Title: Plasmodium falciparum PF3D7_1407700 Uncharacterized protein [Q8IM17]

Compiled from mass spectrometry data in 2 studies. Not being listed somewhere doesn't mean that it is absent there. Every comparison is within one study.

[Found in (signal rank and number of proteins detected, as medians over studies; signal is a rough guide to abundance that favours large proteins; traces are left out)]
• stage V gametocytes — rank 1400 of 2300 (1 study)

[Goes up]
• GID1 knockout vs wild type — Plasmodium falciparum parasites in cultured human red blood cells, whole cell lysate — 1.6× (n=5)

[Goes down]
• DPL deletion vs wild type, day 6 — Plasmodium falciparum IGP2 gametocytes in cultured human red blood cells — 2.4× (n=4)
• DPL deletion vs wild type, day 9 — Plasmodium falciparum IGP2 gametocytes in cultured human red blood cells — 6.1× (n=4)
• DPL deletion vs wild type, day 12 — Plasmodium falciparum IGP2 gametocytes in cultured human red blood cells — 7.3× (n=4)